**PPAN, Suppressor of SWI4 1 homolog in Homo sapiens (entries 1 to 210 of 630)**

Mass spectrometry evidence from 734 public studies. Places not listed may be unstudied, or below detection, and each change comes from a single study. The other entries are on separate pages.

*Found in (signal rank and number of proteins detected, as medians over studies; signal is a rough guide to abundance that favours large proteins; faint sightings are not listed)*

- KYSE-270 cells — rank 620 of 8300 (1 study)
- TIG-3 cells — rank 810 of 6700 (1 study)
- fibroblasts (Homo sapiens with Human betaherpesvirus 5) — rank 940 of 6900 (1 study)
- CHP-212 cells — rank 520 of 1900 (1 study)
- Flp-In T-REx 293 cells — rank 1100 of 8300 (1 study)
- Merkel cell carcinoma xenograft tumor (Homo sapiens with Mus musculus) — rank 1300 of 11000 (1 study)
- diffuse intrinsic pontine glioma cells — rank 680 of 2600 (1 study)
- Calu-3 cells — rank 1200 of 7400 (1 study)
- BLM cells — rank 1200 of 7700 (1 study)
- MDA-MB-231-LM2 cells — rank 1100 of 5600 (1 study)
- 293T cells (Homo sapiens with Severe acute respiratory syndrome coronavirus 2) — rank 1200 of 7600 (1 study)
- Huh7 cells (Homo sapiens with MERS coronavirus) — rank 1200 of 6900 (1 study)
- embryoid bodies — rank 1300 of 7200 (1 study)
- DAOY cells — rank 1300 of 7000 (1 study)
- cultured breast cell line — rank 1300 of 6900 (1 study)
- LNCaP AI cells — rank 1300 of 6700 (1 study)
- OMM2.3 cells — rank 920 of 3300 (1 study)
- SK-MEL-28 cells — rank 1300 of 7000 (2 studies, 980 to 1700)
- HT-29 cells — rank 1400 of 7500 (5 studies, 700 to 4000)
- PSN1 cells — rank 1600 of 8900 (1 study)
- SK-N-BE(2) cells (Homo sapiens with Human alphaherpesvirus 3) — rank 1200 of 5600 (1 study)
- imBMEP-A cells — rank 980 of 3500 (1 study)
- SK-MEL-147 cells — rank 1500 of 8000 (1 study)
- Calu-3 cells (Homo sapiens with Severe acute respiratory syndrome coronavirus 2) — rank 1500 of 7400 (3 studies, 1500 to 2500)
- VL-17A cells — rank 1300 of 6100 (1 study)
- A549 cells (Homo sapiens with Human adenovirus C serotype 5) — rank 1300 of 5600 (1 study)
- A673 cells — rank 1400 of 6300 (1 study)
- OV231 cells — rank 1500 of 7200 (1 study)
- RCC4 cells — rank 1400 of 6300 (1 study)
- tumor pericytes — rank 1300 of 5600 (1 study)
- CHME3 cells — rank 1100 of 3800 (1 study)
- HaCaT cells (Homo sapiens with Human alphaherpesvirus 1) — rank 1400 of 5800 (1 study)
- SK-MEL-239 cells — rank 1200 of 4700 (1 study)
- 293T cells — rank 1300 of 5400 (2 studies, 1200 to 1400)
- HMy2.C1R cells — rank 1600 of 7700 (1 study)
- NCI-H929 cells — rank 1700 of 8500 (1 study)
- MDA-MB-435 cells — rank 850 of 2000 (1 study)
- low-grade serous ovarian cancer cells — rank 1100 of 3400 (1 study)
- SK-N-BE(2)-C cells — rank 1300 of 4700 (1 study)
- T-REx-293 cells — rank 1600 of 7100 (2 studies)
- KG-1 cells — rank 1500 of 6000 (1 study)
- breast cell lines — rank 960 of 2300 (1 study)
- Flp-In 293 cells — rank 1800 of 7700 (1 study)
- Huh7 cells (Homo sapiens with Severe acute respiratory syndrome coronavirus 2) — rank 1500 of 5900 (2 studies, 1300 to 1800)
- embryonic stem cells — rank 1700 of 7100 (6 studies, 930 to 2800)
- MD55A3 cells — rank 1800 of 7700 (1 study)
- SNU-423 cells — rank 1600 of 6600 (1 study)
- KCNR cells — rank 1900 of 8700 (1 study)
- Ewing sarcoma cells — rank 1800 of 7300 (1 study)
- N/TERT-1 keratinocytes — rank 1700 of 6900 (1 study)
- pluripotent stem cells — rank 1600 of 5600 (1 study)
- colon cancer cells — rank 1600 of 6100 (1 study)
- HEK293 cells — rank 1700 of 6200 (40 studies, middle half 1300 to 2600)
- HCT-15 cells — rank 1600 of 5400 (1 study)
- HEK293T cells (Homo sapiens with Severe acute respiratory syndrome coronavirus 2) — rank 1600 of 5200 (1 study)
- MO3.13 cells — rank 1100 of 2400 (2 studies, 660 to 1500)
- HAP1 cells — rank 1800 of 7000 (12 studies, middle half 1500 to 2300)
- HL-60 cells — rank 1600 of 5400 (5 studies, 870 to 2200)
- JJN-3 cells — rank 2100 of 8400 (1 study)
- A431 cells — rank 2000 of 8000 (2 studies, 1600 to 2400)
- trophectoderm-like cells — rank 2100 of 8600 (1 study)
- A1847 cells — rank 1500 of 4400 (1 study)
- SW620 cells — rank 1800 of 6500 (5 studies, 1400 to 3200)
- Hep3B2.1-7 cells — rank 1800 of 6600 (1 study)
- SK-BR-3 cells — rank 1700 of 5600 (3 studies, 790 to 2400)
- prostate cancer cells — rank 2100 of 8400 (2 studies, 2000 to 2200)
- BE(2)-C cells — rank 1700 of 5400 (2 studies, 1500 to 1800)
- gastric cancer cell lines — rank 2000 of 7500 (1 study)
- PEO1 cells — rank 1800 of 6300 (1 study)
- NCI-H1975 cells — rank 1700 of 5500 (2 studies, 1600 to 1800)
- KM12 cells — rank 1700 of 5500 (2 studies, 1300 to 2200)
- SU.86.86 cells — rank 2100 of 7900 (1 study)
- NCI-H660 cells — rank 2300 of 9500 (1 study)
- foreskin fibroblasts — rank 2000 of 7200 (1 study)
- induced pluripotent stem cells — rank 2100 of 7700 (15 studies, middle half 1600 to 2800)
- SK-MEL-2 cells — rank 1900 of 6600 (1 study)
- OCI-AML5 cells — rank 1800 of 5900 (1 study)
- proximal tubular epithelial cells — rank 1900 of 6400 (1 study)
- soleus muscle — rank 1800 of 5800 (1 study)
- cultured cancer cells — rank 2200 of 8300 (1 study)
- OCI-AML2 cells — rank 1800 of 5200 (2 studies, 1600 to 2000)
- fibroblasts — rank 2100 of 7300 (3 studies, 1500 to 5100)
- Kasumi-1 cells — rank 1800 of 5200 (2 studies, 1600 to 2000)
- RD cells (Homo sapiens with Enterovirus A71) — rank 1300 of 2600 (1 study)
- SK-N-BE(2) cells — rank 2000 of 6600 (2 studies, 1300 to 2800)
- PC-3 and PC-3M cells — rank 1300 of 2600 (1 study)
- LS180 cells — rank 2600 of 11000 (1 study)
- stem cell-derived cerebral organoids — rank 1900 of 5600 (1 study)
- HEL92.1.7 cells — rank 1900 of 5800 (1 study)
- AML cells — rank 2000 of 6300 (2 studies, 840 to 3200)
- RPMI-8226 cells — rank 2000 of 6200 (2 studies, 1400 to 2600)
- 143B cells — rank 1700 of 4500 (1 study)
- MDA-MB-468 cells — rank 2000 of 6200 (4 studies, 590 to 2000)
- Jurkat cells — rank 2000 of 6000 (16 studies, middle half 1800 to 2500)
- 451Lu cells — rank 1600 of 4000 (1 study)
- HEK293 Flp-In cells — rank 2300 of 8400 (1 study)
- OVCAR-3 cells — rank 2400 of 8700 (2 studies, 2300 to 2400)
- JeKo-1 cells — rank 1900 of 5500 (1 study)
- iPSC-derived cardioids — rank 1700 of 4600 (1 study)
- K562 cells — rank 2000 of 6100 (19 studies, middle half 1300 to 2500)
- AsPC-1 cells — rank 2100 of 6700 (1 study)
- KM12L4a cells — rank 1900 of 5600 (1 study)
- SD-1 cells — rank 1900 of 5700 (1 study)
- T-ALL cells — rank 1800 of 4800 (2 studies, 1300 to 2300)
- SEM cells — rank 2300 of 8100 (1 study)
- breast — rank 2000 of 5900 (1 study)
- prostate tumor orthograft (Homo sapiens with Mus musculus) — rank 1400 of 3000 (1 study)
- H460 cells — rank 1800 of 4800 (2 studies, 1400 to 2200)
- neuroblastoma cells — rank 1600 of 3800 (1 study)
- neural progenitor cells — rank 2200 of 7300 (3 studies, 2100 to 2500)
- renal proximal tubular epithelial cells (Homo sapiens with BK polyomavirus) — rank 2200 of 7500 (1 study)
- SF188 cells — rank 1400 of 2800 (1 study)
- KG-1a cells — rank 2000 of 6000 (1 study)
- RKO cells — rank 2000 of 5900 (7 studies, 1100 to 3200)
- MEG-01 cells — rank 2200 of 7300 (2 studies, 2100 to 2400)
- HEL cells — rank 2000 of 5500 (1 study)
- PLB-985 cells — rank 2000 of 5900 (1 study)
- T24 cells — rank 2100 of 6100 (2 studies, 880 to 3200)
- Huh7 cells (Homo sapiens with SARS coronavirus) — rank 2100 of 6500 (1 study)
- SNU-C5 cells (Homo sapiens with Escherichia coli) — rank 2500 of 9100 (1 study)
- glioblastoma cells — rank 2200 of 7200 (1 study)
- OVCAR-8 cells — rank 2100 of 6300 (2 studies, 1800 to 2400)
- RMG-1 cells — rank 1300 of 2500 (1 study)
- HCT116 cells — rank 2000 of 5700 (26 studies, middle half 1700 to 2200)
- Panc 10.05 cells — rank 2000 of 5500 (1 study)
- Caco-2 cells (Homo sapiens with Severe acute respiratory syndrome coronavirus 2) — rank 1900 of 5100 (4 studies, 1600 to 2900)
- MDA-MB-231 cells — rank 2000 of 5600 (22 studies, middle half 1600 to 2500)
- SNU-C5 cells — rank 2400 of 8000 (1 study)
- urothelial cells (Homo sapiens with BK polyomavirus) — rank 2300 of 7500 (1 study)
- BxPC-3 cells — rank 1600 of 3400 (2 studies)
- NLF cells — rank 1600 of 3600 (1 study)
- MCF10A cells — rank 2200 of 6800 (6 studies, 780 to 3000)
- A375R cells — rank 2000 of 5600 (1 study)
- cancer cell lines — rank 2300 of 6900 (2 studies, 1000 to 3500)
- SUM159PT cells — rank 2000 of 5600 (4 studies, 1300 to 2900)
- HEK293T cells — rank 2000 of 5600 (40 studies, middle half 1400 to 2600)
- CD4+ T cells — rank 2400 of 7700 (2 studies, 790 to 4000)
- A375 cells — rank 2100 of 5900 (12 studies, middle half 1600 to 2800)
- SIG-M5 cells — rank 2100 of 5800 (1 study)
- iPSC-derived cardiac cells — rank 2300 of 6800 (1 study)
- RD cells — rank 2400 of 7700 (2 studies, 1500 to 3300)
- MIA PaCa-2 cells — rank 2100 of 5600 (8 studies, middle half 1800 to 2300)
- 1BR3-hTERT cells — rank 2400 of 7400 (1 study)
- 1321N1 cells — rank 2900 of 11000 (1 study)
- NCI-H23 cells — rank 2000 of 5400 (2 studies, 660 to 3400)
- HFFF-TERT fibroblasts (Homo sapiens with Human betaherpesvirus 5) — rank 2400 of 7800 (1 study)
- PC-3 cells — rank 2200 of 6400 (9 studies, middle half 1800 to 2500)
- renal proximal tubular epithelial cells — rank 2400 of 7500 (1 study)
- GP2d cells — rank 2200 of 6200 (1 study)
- SeAx cells — rank 1600 of 3500 (1 study)
- Huh7 cells — rank 2400 of 7400 (9 studies, middle half 1600 to 3200)
- MAST109 cells — rank 2600 of 8700 (1 study)
- valve interstitial cells — rank 2500 of 7600 (1 study)
- UT-7 cells — rank 2200 of 5900 (1 study)
- NCI-H2030 cells — rank 2100 of 5600 (2 studies, 1700 to 2600)
- 22Rv1 cells — rank 2000 of 5100 (8 studies, middle half 1700 to 2700)
- NB1 cells — rank 2600 of 8300 (2 studies, 2300 to 3000)
- urothelial cells — rank 2500 of 7500 (1 study)
- SK-HEP-1 cells — rank 1700 of 3600 (1 study)
- RS4;11 cells — rank 2200 of 5800 (1 study)
- SKM-1 cells — rank 2200 of 6000 (1 study)
- monocyte-derived macrophages — rank 2200 of 5500 (2 studies, 2100 to 2200)
- HPAC cells — rank 2300 of 6100 (1 study)
- LUHMES cells — rank 2000 of 4700 (2 studies, 1400 to 2600)
- SH-SY5Y cells — rank 2500 of 7500 (11 studies, middle half 2200 to 2900)
- BT-20 cells — rank 2600 of 8100 (1 study)
- RH36 cells — rank 1900 of 4300 (1 study)
- ME-1 cells — rank 2200 of 5800 (1 study)
- KMS-34 cells — rank 2000 of 4700 (1 study)
- NB4 cells — rank 2100 of 4900 (2 studies, 1600 to 2600)
- Burkitt lymphoma tumor — rank 2100 of 4900 (1 study)
- A549 cells (Homo sapiens with Influenza A virus) — rank 2500 of 7100 (4 studies, 1500 to 3300)
- OCI-Ly1 cells — rank 2600 of 7900 (1 study)
- MV4-11 cells — rank 2400 of 6300 (6 studies, 1500 to 3400)
- LS1034 cells — rank 2600 of 7900 (1 study)
- RC-K8 cells — rank 2600 of 7800 (1 study)
- UM-UC-3 cells — rank 2100 of 5200 (1 study)
- SCC13 cells — rank 2000 of 4400 (1 study)
- iPS cells — rank 2000 of 4300 (3 studies, 1700 to 2700)
- OKF6/TERT1 cells — rank 1900 of 4100 (1 study)
- MFM223 and MDA-MB-231 cells — rank 2500 of 6900 (1 study)
- MCF-7 cells — rank 2400 of 6400 (19 studies, middle half 2000 to 2800)
- MM6 cells — rank 2300 of 5900 (1 study)
- HUVEC-CS cells — rank 2300 of 5900 (1 study)
- HFFF-TERT fibroblasts — rank 2500 of 6900 (2 studies, 2200 to 2800)
- U1 cells (Homo sapiens with Human immunodeficiency virus 1) — rank 2400 of 6400 (1 study)
- LNCaP cells — rank 2400 of 6100 (6 studies, 1600 to 3800)
- AC16 cells (Homo sapiens with Severe acute respiratory syndrome coronavirus 2) — rank 2000 of 4400 (1 study)
- liver sinusoidal endothelial cells — rank 2500 of 6800 (1 study)
- OE33 cells — rank 2100 of 4600 (2 studies, 1900 to 2300)
- HFFF-TERT fibroblasts (Homo sapiens with Vaccinia virus) — rank 2500 of 6900 (2 studies, 2300 to 2800)
- SCaBER cells — rank 2200 of 5400 (1 study)
- tumor — rank 2400 of 6200 (1 study)
- SKOV3-IP1 cells — rank 2400 of 6300 (1 study)
- THP-1 cells — rank 2300 of 5500 (14 studies, middle half 1700 to 2500)
- AMO-1 cells — rank 1900 of 3900 (2 studies, 1700 to 2100)
- HSC-6 cells — rank 1800 of 3200 (1 study)
- Panc-1 cells — rank 2500 of 6600 (5 studies, 2000 to 3000)
- naive pluripotent stem cells — rank 2000 of 4300 (1 study)
- IMR-90 cells — rank 2900 of 8500 (1 study)
- SCC-25 cells — rank 1800 of 3300 (1 study)
- LM3 cells — rank 2300 of 5300 (1 study)
- Mono-Mac-6 cells — rank 2400 of 6000 (1 study)
- Hs 578T cells — rank 2400 of 5600 (2 studies, 2300 to 2400)
- U937 cells — rank 2300 of 5400 (6 studies, 1900 to 2700)
- COR-L24 cells — rank 2900 of 8500 (1 study)
- HepAD38 cells — rank 2100 of 4400 (1 study)
- NBL-S cells — rank 2000 of 3900 (1 study)
- QBI-293 cells — rank 2600 of 7000 (1 study)
- SET-2 cells — rank 2500 of 5900 (1 study)